== Centrosomal protein of 162 kDa (CEP162) in Homo sapiens ==

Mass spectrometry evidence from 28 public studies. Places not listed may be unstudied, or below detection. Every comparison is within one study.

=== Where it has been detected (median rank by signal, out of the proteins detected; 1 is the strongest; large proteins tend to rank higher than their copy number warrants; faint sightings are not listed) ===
blastocyst — rank 1600 of 5800 (1 study)
mesenchymal stem cells — rank 1800 of 6300 (1 study)
heart left ventricle — rank 1600 of 2500 (1 study)
adrenal gland — rank 3000 of 6300 (1 study)
skin fibroblasts — rank 2700 of 4100 (1 study)
valve interstitial cells — rank 3800 of 7600 (1 study)
iPSC-derived midbrain progenitor cells — rank 3700 of 6700 (1 study)
stem cell-derived cerebral organoids — rank 3600 of 5600 (1 study)
MD55A3 cells — rank 4500 of 7700 (1 study)
tumor — rank 4200 of 6200 (1 study)
RC-K8 cells — rank 4800 of 7800 (1 study)
LS180 cells — rank 6200 of 11000 (1 study)
D283 Med cells — rank 5900 of 9600 (1 study)
Mast97 cells — rank 6100 of 8700 (1 study)
MDA-MB-468 cells — rank 7300 of 11000 (1 study)

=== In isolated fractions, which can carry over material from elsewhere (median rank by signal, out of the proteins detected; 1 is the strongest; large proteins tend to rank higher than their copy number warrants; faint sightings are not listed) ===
KE-37 cells, centrosomes — rank 340 of 3000 (1 study)

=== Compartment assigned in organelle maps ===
nucleus — NCI-H1975 cells, HEK293 cells
centrosome — HEK293 cells

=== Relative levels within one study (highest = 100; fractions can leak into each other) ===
BT-549 cells 100, HCC1187 cells 60, HCC1569 cells 49, HCC70 cells 46, down to SK-BR-3 cells 37

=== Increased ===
MG132 vs DMSO in complete medium [human HEK293T cells]: 1.7x (n=4)
PNPLA3-I148M vs wild-type PNPLA3 [human Hep3B hepatoma cells with endogenous PNPLA3 (HiBiT-tagged)]: 1.4x (n=8)
ATG12 knockout vs wild type [human H9 embryonic stem cell-derived induced neurons at day 20 of differentiation]: 1.4x (n=4)

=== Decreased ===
EBV infection (2 days) vs uninfected [primary B cells isolated from human peripheral blood and cultured]: 1.7x (n=3)
EBV infection (4 days) vs uninfected [primary B cells isolated from human peripheral blood and cultured]: 1.9x (n=3)
EBV infection (7 days) vs uninfected [primary B cells isolated from human peripheral blood and cultured]: 2.3x (n=3)
EBV infection (14 days) vs uninfected [primary B cells isolated from human peripheral blood and cultured]: 2.1x (n=3)
EBV infection (28 days) vs uninfected [primary B cells isolated from human peripheral blood and cultured]: 2x (n=3)
iPSC 201B7 vs parental dermal fibroblasts [human induced pluripotent stem cells 201B7 vs human dermal fibroblasts HDF1388 in culture]: 1.8x (n=3)
day 60 vs day 5 of maturation, cTnC D65A mutant [human iPSC-derived cardiomyocytes]: quantified only in D65A day 5 (n=3)
day 21 of differentiation vs day 0 iPSCs [human Ff-I01 iPSCs differentiated into hepatocyte-like cells in 2D culture]: 3.9x (n=3)

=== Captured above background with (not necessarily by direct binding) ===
RAF1 catalytic domain-TurboID vs GFP-TurboID, both in full medium [streptavidin pull-downs of biotinylated proteins from human cells with doxycycline-inducible TurboID fusions]: 2.3x (n=3)
RAF1 catalytic domain-TurboID vs GFP-TurboID, both amino acid starved for 30 min [streptavidin pull-downs of biotinylated proteins from human cells with doxycycline-inducible TurboID fusions]: 2.6x (n=3)
PRPF6 pull-down vs no-antibody control [immunoprecipitates from iPSC-derived human neural stem cells (day 15)]: quantified only in PRPF6 IP (n=4)